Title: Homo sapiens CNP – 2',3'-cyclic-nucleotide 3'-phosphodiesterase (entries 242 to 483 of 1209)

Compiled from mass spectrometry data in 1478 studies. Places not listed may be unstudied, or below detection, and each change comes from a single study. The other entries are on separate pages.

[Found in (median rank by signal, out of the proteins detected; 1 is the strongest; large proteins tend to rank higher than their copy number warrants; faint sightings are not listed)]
- WI-38 cells; #650 of 2500 (1 study)
- neuroepithelial stem cells; #740 of 3200 (1 study)
- hTERT RPE-1 cells; #1100 of 7100 (3 studies, 900 to 1200)
- iPSC-derived myoblasts; #990 of 5700 (1 study)
- right atrium; #950 of 5200 (2 studies, 820 to 1100)
- microglia; #1100 of 7200 (1 study)
- pleura; #980 of 5500 (1 study)
- neural stem cell spheroids; #680 of 2600 (1 study)
- teratoma; #770 of 3400 (1 study)
- LN-229 cells; #590 of 2000 (2 studies, 500 to 680)
- MDA-MB-231 cells; #910 of 4600 (34 studies, middle half 780 to 1200)
- LS1034 cells; #1200 of 7900 (1 study)
- hTERT-BJ-5ta fibroblasts; #650 of 2300 (1 study)
- meninges; #710 of 2800 (2 studies, 340 to 1100)
- SK-BR-3 cells; #1000 of 5600 (3 studies, 940 to 2100)
- metastatic pancreatic ductal adenocarcinoma tumor; #1100 of 7000 (1 study)
- HFFF-TERT fibroblasts; #1100 of 6900 (2 studies, 940 to 1300)
- cultured cancer cells; #1200 of 8300 (1 study)
- triple-negative breast cancer cells; #650 of 2300 (1 study)
- KMS-34 cells; #930 of 4700 (1 study)
- SKOV3-IP1 cells; #1100 of 6300 (1 study)
- macrophages; #820 of 3600 (2 studies, 790 to 840)
- kidney; #740 of 3000 (9 studies, middle half 600 to 980)
- prostate tumor orthograft (Homo sapiens with Mus musculus); #740 of 3000 (1 study)
- A549-ACE2 cells; #1000 of 5700 (3 studies, 580 to 1300)
- HFFF-TERT fibroblasts (Homo sapiens with Human betaherpesvirus 5); #1100 of 7000 (2 studies, 890 to 1400)
- AC16 cells; #1100 of 6500 (2 studies, 960 to 1200)
- ARPE-19 cells; #1100 of 6600 (2 studies, 770 to 1500)
- HUVEC; #1100 of 6300 (6 studies, 990 to 1500)
- NCI-H838 cells; #780 of 3100 (1 study)
- iPSC-derived microglia; #960 of 4800 (4 studies, 530 to 1300)
- A-498 cells; #1000 of 5300 (2 studies, 620 to 1400)
- HBLAK cells; #680 of 2400 (1 study)
- RKO cells; #1000 of 5200 (9 studies, middle half 980 to 1200)
- MRC-5 cells; #960 of 4700 (2 studies, 690 to 1200)
- MAST109 cells; #1300 of 8700 (1 study)
- SK-N-SH cells; #800 of 3300 (1 study)
- skin fibroblasts; #890 of 4100 (9 studies, middle half 700 to 1100)
- KGN cells; #890 of 4100 (3 studies, 840 to 1200)
- TEX cells; #1200 of 6800 (1 study)
- SK-N-BE(2) cells (Homo sapiens with Human alphaherpesvirus 3); #1000 of 5600 (1 study)
- endothelial cells; #920 of 4300 (1 study)
- THP-1 macrophages (Homo sapiens with Vaccinia virus); #1200 of 7200 (1 study)
- RD cells; #1200 of 7700 (2 studies, 1100 to 1400)
- breast milk; #300 of 460 (1 study)
- urine; #670 of 2200 (5 studies, 480 to 1600)
- SH-SY5Y cells; #1200 of 7100 (15 studies, middle half 860 to 1500)
- cardiac endothelial cells; #1300 of 8400 (1 study)
- enteroids; #1100 of 6300 (1 study)
- endothelial colony forming cells; #1300 of 8300 (1 study)
- leukemic stem/progenitor cells; #1300 of 7800 (1 study)
- A549-ACE2 cells (Homo sapiens with Severe acute respiratory syndrome coronavirus 2); #1100 of 5700 (3 studies, 560 to 1400)
- pelvis; #1100 of 5400 (1 study)
- bone marrow mesenchymal stromal cells; #990 of 4800 (2 studies, 800 to 1200)
- pancreatic islets; #980 of 4700 (3 studies, 500 to 1200)
- OVCAR-8 cells; #1100 of 6300 (2 studies, 670 to 1600)
- Huh1 cells; #1100 of 5900 (2 studies, 990 to 1200)
- AGS cells; #1000 of 5300 (3 studies, 910 to 1100)
- colorectal cancer organoids; #1100 of 6200 (3 studies, 960 to 2800)
- skin organoid epidermis; #1200 of 7100 (1 study)
- U-87 MG cells; #1200 of 7400 (3 studies, 910 to 1300)
- RC-K8 cells; #1300 of 7800 (1 study)
- SK-N-SH cells (Homo sapiens with Japanese encephalitis virus); #830 of 3200 (1 study)
- MM6 cells; #1100 of 5900 (1 study)
- NCI-H929 cells; #1400 of 8500 (1 study)
- kidney endothelial cells; #1400 of 8500 (1 study)
- 293T cells; #1100 of 5400 (2 studies, 780 to 1400)
- kidney tubules; #1000 of 5000 (1 study)
- LNCaP-abl cells; #640 of 1900 (1 study)
- inner limiting membrane; #380 of 670 (1 study)
- SNU-C5 cells (Homo sapiens with Escherichia coli); #1400 of 9100 (1 study)
- iPSC-derived cardiac cells; #1200 of 6800 (1 study)
- blood outgrowth endothelial cells; #1400 of 8300 (1 study)
- U2OS cells; #1000 of 5000 (19 studies, middle half 700 to 1300)
- THP-1 cells; #1000 of 4600 (18 studies, middle half 860 to 1200)
- visceral adipose tissue; #720 of 2400 (2 studies, 610 to 840)
- mammary xenograft tumor (Homo sapiens with Mus musculus); #1300 of 8100 (1 study)
- NCI-H1975 cells; #830 of 3000 (1 study)
- AML blasts; #1100 of 5800 (2 studies, 780 to 1500)
- A2780 cells; #1300 of 7300 (3 studies, 1100 to 2800)
- intestinal epithelial cell monolayers; #1100 of 5500 (1 study)
- U937 cells; #1100 of 5400 (6 studies, 960 to 1500)
- KG-1 cells; #1200 of 6000 (1 study)
- blood platelets; #860 of 3200 (3 studies, 680 to 1600)
- DAOY cells; #1200 of 5900 (2 studies, 270 to 2100)
- HEK293A cells; #1000 of 4400 (1 study)
- fibroblasts (Homo sapiens with human cytomegalovirus); #1200 of 6600 (1 study)
- adrenal gland; #1200 of 6300 (3 studies, 700 to 1400)
- SNU-387 cells; #1200 of 6300 (2 studies, 900 to 1500)
- BT40 cells; #1000 of 4600 (1 study)
- CD4+ CAR-T cells; #1100 of 5100 (1 study)
- RPMI-8226 cells; #1200 of 6200 (2 studies, 730 to 1700)
- placenta barrier model; #1300 of 7000 (1 study)
- urinary bladder; #840 of 3100 (2 studies, 770 to 910)
- Ewing sarcoma cells; #1300 of 7300 (1 study)
- DKFZ-BT66 cells; #1200 of 5700 (1 study)
- T-ALL cells; #1100 of 4800 (2 studies, 920 to 1200)
- DKFZ-BT40 cells; #1100 of 5600 (1 study)
- HEL92.1.7 cells; #1200 of 5800 (1 study)
- exocrine pancreas; #1200 of 5800 (2 studies, 790 to 1500)
- MUTZ-3 cells; #990 of 4200 (1 study)
- NB4 cells; #1100 of 4900 (2 studies, 820 to 1300)
- stem cell-derived cerebral organoids; #1100 of 5600 (1 study)
- Huh7 cells; #1300 of 7300 (10 studies, middle half 1200 to 1400)
- Huh7 cells (Homo sapiens with Severe acute respiratory syndrome coronavirus 2); #1200 of 5900 (2 studies, 1000 to 1400)
- THP-1 macrophages; #1100 of 4800 (8 studies, middle half 1000 to 1300)
- skeletal muscle myotubes; #910 of 3400 (2 studies, 820 to 1000)
- HEK293 cells; #1200 of 5500 (51 studies, middle half 1000 to 1600)
- internal thoracic artery endothelial cells; #850 of 3000 (1 study)
- pluripotent stem cell-derived neurons; #990 of 4100 (1 study)
- OCI-AML2 cells; #1100 of 5200 (2 studies, 950 to 1300)
- OCI cells; #840 of 2900 (1 study)
- lung endothelial cells; #1400 of 8500 (1 study)
- aortic valve; #960 of 3800 (1 study)
- MV4-11 cells; #1200 of 6300 (6 studies, 490 to 1400)
- aortic endothelial cells; #1200 of 6100 (2 studies, 880 to 1600)
- SIG-M5 cells; #1200 of 5800 (1 study)
- liver endothelial cells; #1400 of 8400 (1 study)
- SNU-C5 cells; #1400 of 8000 (1 study)
- SW620 cells; #1100 of 5000 (6 studies, 680 to 1900)
- colon; #1000 of 4400 (7 studies, 250 to 1700)
- urothelial cells (Homo sapiens with BK polyomavirus); #1400 of 7500 (1 study)
- mobilized peripheral blood CD34+ cells; #1400 of 8300 (1 study)
- induced pluripotent stem cells; #1400 of 7300 (18 studies, middle half 1300 to 2000)
- subcutaneous adipose tissue; #880 of 3100 (4 studies, 800 to 1800)
- Huh7 cells (Homo sapiens with MERS coronavirus); #1300 of 6900 (1 study)
- prostate cancer cells; #1300 of 7100 (3 studies, 510 to 2600)
- KCNR cells; #1500 of 8700 (1 study)
- HL-60 cells; #1200 of 5500 (4 studies, 1200 to 2200)
- UT-7 cells; #1200 of 5900 (1 study)
- JJN-3 cells; #1500 of 8400 (1 study)
- SK-N-SH cells (Homo sapiens with West Nile virus); #910 of 3200 (1 study)
- HEK293 Flp-In cells; #1500 of 8400 (1 study)
- ML-2 cells; #1200 of 5800 (1 study)
- NUGC cells; #760 of 2200 (1 study)
- UPMM2 cells; #890 of 3000 (1 study)
- adipose-derived stem cells; #900 of 3100 (1 study)
- monocyte-derived macrophages; #1100 of 4300 (9 studies, middle half 770 to 1600)
- HEK293T cells; #1200 of 5500 (42 studies, middle half 970 to 1500)
- lung tumor; #1100 of 4700 (5 studies, 730 to 1800)
- JeKo-1 cells; #1200 of 5500 (1 study)
- HaCaT cells; #1100 of 4900 (6 studies, 850 to 1400)
- ventricular zone; #830 of 2600 (1 study)
- BJ-5ta cells; #1300 of 6400 (1 study)
- A549 cells (Homo sapiens with Severe acute respiratory syndrome coronavirus 2); #1000 of 4100 (4 studies, 780 to 1300)
- SU.86.86 cells; #1500 of 7900 (1 study)
- cholangiocytes; #1400 of 7500 (1 study)
- PNT1A cells; #1200 of 5300 (1 study)
- PSN1 cells; #1600 of 8900 (1 study)
- iPSC-derived cardiomyocytes; #1300 of 6000 (7 studies, 1100 to 2400)
- urothelial cells; #1400 of 7500 (1 study)
- Panc 10.05 cells; #1200 of 5500 (1 study)
- Kasumi-1 cells; #1100 of 4500 (3 studies, 550 to 1200)
- SCC13 cells; #1100 of 4400 (1 study)
- bone marrow stromal stem cells; #1000 of 3700 (1 study)
- brain endothelial cells; #1500 of 8500 (1 study)
- MEL202 R625G-DEG cells; #1500 of 7900 (1 study)
- foreskin fibroblasts; #920 of 3000 (3 studies, 770 to 1100)
- pancreatic cancer cell lines; #1000 of 3500 (1 study)
- A549-hACE2 cells; #1400 of 6700 (1 study)
- HFF-1 cells; #1200 of 4700 (4 studies, 980 to 1300)
- cultured adipocytes; #1300 of 6000 (1 study)
- Mono-Mac-6 cells; #1300 of 6000 (1 study)
- Ramos cells; #1300 of 5500 (4 studies, 920 to 1800)
- D283 Med cells; #1700 of 9600 (1 study)
- MKL-1 cells (Homo sapiens with Merkel cell polyomavirus); #1100 of 3900 (1 study)
- VL-17A cells; #1300 of 6100 (1 study)
- SU-DIPGXIII cells; #870 of 2600 (1 study)
- A549-hACE2 cells (Homo sapiens with Severe acute respiratory syndrome coronavirus 2); #1400 of 6700 (1 study)
- T47D cells; #1200 of 4800 (7 studies, 840 to 1600)
- lung; #1100 of 4000 (8 studies, middle half 990 to 1200)
- left atrium; #1200 of 5300 (1 study)
- OCI-AML3 cells; #1100 of 4300 (3 studies, 390 to 1200)
- HFE cells; #700 of 1700 (1 study)
- induced neurons; #1300 of 5900 (5 studies, 620 to 2000)
- SNU-423 cells; #1400 of 6600 (1 study)
- CD34+ hematopoietic stem/progenitor cells; #1400 of 7000 (1 study)
- IGROV1 cells; #1200 of 5200 (1 study)
- JHOC-5 cells; #1400 of 6900 (2 studies, 1200 to 1600)
- pancreatic cancer cells; #1400 of 6300 (3 studies, 590 to 1600)
- WaGa cells (Homo sapiens with Merkel cell polyomavirus); #1100 of 4200 (1 study)
- Mast97 cells; #1600 of 8700 (1 study)
- liver metastasis; #1500 of 7000 (1 study)
- SW480 and SW620 cells; #1100 of 3700 (1 study)
- SK-N-BE(2) cells; #1400 of 6600 (2 studies, 1100 to 1800)
- tubulointerstitium; #630 of 1300 (1 study)
- cortical neurons; #810 of 2200 (1 study)
- giant cell tumor of bone cells; #1500 of 7000 (1 study)
- skin-derived mast cells; #1100 of 4100 (1 study)
- sperm; #1000 of 3300 (8 studies, middle half 730 to 1400)
- paraganglioma; #1000 of 3500 (1 study)
- esophagus; #930 of 2800 (6 studies, 540 to 1800)
- SKM-1 cells; #1400 of 6000 (1 study)
- CD4+ T cells; #1600 of 7700 (2 studies, 1500 to 1600)
- hepatocytes; #1100 of 3500 (7 studies, 980 to 1300)
- MDA-MB-468 cells; #1300 of 5600 (5 studies, 720 to 1600)
- frontal lobe; #970 of 3000 (1 study)
- iPSC-derived neurons; #1500 of 6800 (6 studies, 910 to 2500)
- head and neck squamous cell carcinoma tumor; #1700 of 9200 (1 study)
- primary hepatocytes; #1300 of 4900 (3 studies, 1200 to 1500)
- RCC4 cells; #1400 of 6300 (1 study)
- nasal epithelium ALI culture (Homo sapiens with Severe acute respiratory syndrome coronavirus 2); #1200 of 4300 (1 study)
- hESC-derived organoids; #1500 of 7200 (1 study)
- brain microvascular endothelial cells; #1300 of 4900 (5 studies, 920 to 1400)
- KG-1a cells; #1400 of 6000 (1 study)
- PL45 cells; #900 of 2500 (1 study)
- cerebrospinal fluid; #580 of 1000 (2 studies, 460 to 700)
- liver; #1300 of 4700 (19 studies, middle half 1100 to 1500)
- MO3.13 cells; #900 of 2400 (2 studies, 680 to 1100)
- RT-112 cells; #920 of 2600 (1 study)
- MCF10A cells; #1400 of 5600 (9 studies, middle half 1200 to 1700)
- HAP1 cells; #1500 of 7000 (12 studies, middle half 1000 to 1600)
- A549-ACE2 cells (Homo sapiens with Severe acute respiratory syndrome-related coronavirus); #1400 of 5700 (1 study)
- granulosa cells; #1200 of 4000 (4 studies, 1000 to 1600)
- dental pulp stem cells; #1200 of 4400 (1 study)
- choroid plexus organoids; #1500 of 6300 (1 study)
- NALM-6 cells; #1700 of 8100 (1 study)
- Hep3B2.1-7 cells; #1500 of 6600 (1 study)
- prostate cancer organoids; #1500 of 7100 (1 study)
- SW1710 cells; #920 of 2500 (1 study)
- T cells; #1200 of 4000 (7 studies, 960 to 2400)
- heart left ventricle; #1500 of 6800 (2 studies, 1200 to 1800)
- Jurkat cells; #1400 of 5600 (17 studies, middle half 1100 to 1600)
- HEK293T cells (Homo sapiens with Severe acute respiratory syndrome coronavirus 2); #1300 of 5200 (1 study)
- NCI-H23 cells; #1400 of 6100 (2 studies, 1100 to 1800)
- NCI-H660 cells; #1800 of 9500 (1 study)
- uterine fluid; #910 of 2400 (1 study)
- DLD-1 cells; #1200 of 3800 (9 studies, middle half 1000 to 1600)
- A549 cells (Homo sapiens with Simian adenovirus Y25 with Severe acute respiratory syndrome coronavirus 2); #1500 of 6400 (1 study)
- PC-3 cells; #1400 of 5800 (10 studies, middle half 1400 to 1700)
- LNCaP cells; #1300 of 5000 (8 studies, middle half 1000 to 1500)
- mesenchymal stem cells; #1300 of 4800 (4 studies, 940 to 2500)
- iPSC-derived endothelial cells; #1500 of 6700 (1 study)
- HPAF-II cells; #1200 of 3800 (2 studies, 990 to 1300)
- MM.1S cells; #1400 of 5600 (8 studies, middle half 1000 to 1700)
- ME-1 cells; #1400 of 5800 (1 study)
- CHLA-266 cells; #990 of 2700 (1 study)
- metastatic tumor; #860 of 2100 (1 study)
- dermal lymphatic endothelial cells; #1300 of 4600 (1 study)
- lymphoblastoid cells; #1100 of 3600 (2 studies, 1100 to 1200)
- bone marrow mesenchymal progenitor cells; #1100 of 3500 (1 study)
- EOL-1 cells; #1400 of 5900 (1 study)